Title: Diaminobutyrate--2-oxoglutarate transaminase (ectB), Streptomyces coelicolor

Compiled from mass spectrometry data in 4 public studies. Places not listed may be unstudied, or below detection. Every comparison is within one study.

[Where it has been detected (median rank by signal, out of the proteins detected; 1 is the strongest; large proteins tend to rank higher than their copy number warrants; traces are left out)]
cultured cells [rank 240 of 1700 (3 studies, 110 to 820)]

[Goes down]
41 h vs 29 h after inoculation (after vs before phosphate depletion) — mycelium of Streptomyces coelicolor M145 from batch fermentations — 4x (n=3)
65 h vs 33 h after inoculation (after vs before phosphate depletion) — mycelium of Streptomyces coelicolor M1152 from batch fermentations — 1.5x (n=3)
strain 9H1B vs wild type — Streptomyces coelicolor colonies grown on SFM agar — 2.2x (n=3)